Fbln5 – Fibulin-5 in Rattus norvegicus

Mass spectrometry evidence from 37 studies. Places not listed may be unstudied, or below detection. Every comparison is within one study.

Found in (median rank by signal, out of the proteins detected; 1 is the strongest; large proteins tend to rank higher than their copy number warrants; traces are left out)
lung: no. 88 of 5100 (3 studies, 79 to 480)
bone marrow mesenchymal stromal cells: no. 200 of 7300 (1 study)
cerebrospinal fluid: no. 210 of 990 (1 study)
tendon: no. 140 of 220 (1 study)
right atrium: no. 830 of 5700 (1 study)
plantaris muscle: no. 380 of 1100 (1 study)
skeletal muscle: no. 670 of 3400 (1 study)
left atrium: no. 880 of 5600 (1 study)
spleen: no. 650 of 2600 (1 study)
right ventricle: no. 820 of 3200 (2 studies, 610 to 1000)
heart left ventricle: no. 870 of 3300 (4 studies, 520 to 1300)
heart: no. 990 of 4200 (9 studies, middle half 710 to 1500)
testis: no. 950 of 3000 (4 studies, 480 to 1600)
cochlea: no. 800 of 2000 (1 study)
ovary: no. 900 of 2400 (1 study)
kidney: no. 1300 of 5100 (3 studies, 1300 to 2600)
left ventricle: no. 1400 of 5400 (1 study)
colon: no. 850 of 1800 (1 study)
cardiomyocyte-neuron co-culture: no. 1100 of 2500 (1 study)
heart ventricle: no. 1200 of 2100 (1 study)
prostate: no. 1700 of 3900 (1 study)
glomerulus: no. 3200 of 6200 (1 study)
submandibular gland: no. 2800 of 4700 (1 study)
neurointermediate lobe of pituitary: no. 4400 of 7400 (2 studies, 3900 to 4800)

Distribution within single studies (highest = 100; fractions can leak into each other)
lung 100, testis 22, heart 13, spleen 12, down to brain 1
lung 100, testis 14, skeletal muscle 12, kidney 6

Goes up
heart tissue of rats | myocardial infarction vs sham operation, 15 days after operation | 3.4-fold (n=3)
heart tissue of rats | 15 days vs day of myocardial infarction, untreated | 3.6-fold (n=3)

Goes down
membrane-enriched fraction of rat L6 myoblast cell line differentiated into myotubes | 7-day myotubes vs undifferentiated myoblasts | 1.4-fold (n=3)

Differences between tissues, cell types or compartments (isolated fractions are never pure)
decellularized extracellular matrix from adult Sprague-Dawley rat adrenal cortex | outer fraction vs inner fraction | 4.9-fold higher (n=6)
femoral bone tissue of rats | defect callus with scaffold vs contralateral bone, diabetic rats, 21 days | 1.4-fold higher (n=4)
Rattus norvegicus | kidney vs lung | 20-fold lower (n=8, technical repeats)
Rattus norvegicus | tubules vs glomeruli, after ex vivo perifusion | 23-fold lower (n=3)
heart tissue of rats | left atrium vs left ventricle | 1.8-fold higher (n=3)
Rattus norvegicus | lung vs kidney | 15-fold higher (n=4)
Rattus norvegicus | skeletal muscle vs liver, both fresh frozen | 9.5-fold higher (n=4)
Rattus norvegicus | skeletal muscle vs heart | 3.4-fold lower (n=8, technical repeats)
Rattus norvegicus | leg muscle vs kidney | 2.2-fold higher (n=4)
Rattus norvegicus | testis vs liver, both fresh frozen | 11-fold higher (n=4)
Rattus norvegicus | testis vs kidney | 2.4-fold higher (n=4)
Rattus norvegicus | testis vs liver | 3.9-fold higher (n=3)